Chlamydomonas reinhardtii CHLRE_11g467590v5 (Uncharacterized protein)

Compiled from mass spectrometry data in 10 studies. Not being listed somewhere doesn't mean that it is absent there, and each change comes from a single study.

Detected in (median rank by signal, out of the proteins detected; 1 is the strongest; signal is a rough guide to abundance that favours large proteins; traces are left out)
• cultured cells; #1700 of 3400 (9 studies, middle half 1300 to 2000)

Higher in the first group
• high light for 24 h vs normal light [Chlamydomonas reinhardtii cells grown photoautotrophically in TP medium (strains CC-124, CC-125 and CC-4375 IFT46::YFP)]: 3.2-fold (n=12)

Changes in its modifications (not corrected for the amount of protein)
• S37 phosphorylation (CHLRE_11g467590v5): PetD ΔN vs wild type [Chlamydomonas reinhardtii cells]: 5-fold lower (n=4)
• S41 phosphorylation (CHLRE_11g467590v5): PetD ΔN vs wild type [Chlamydomonas reinhardtii cells]: 3.3-fold lower (n=4)
• S41 phosphorylation (CHLRE_11g467590v5): stt7 knockout vs wild type [Chlamydomonas reinhardtii cells]: 4.1-fold lower (n=4)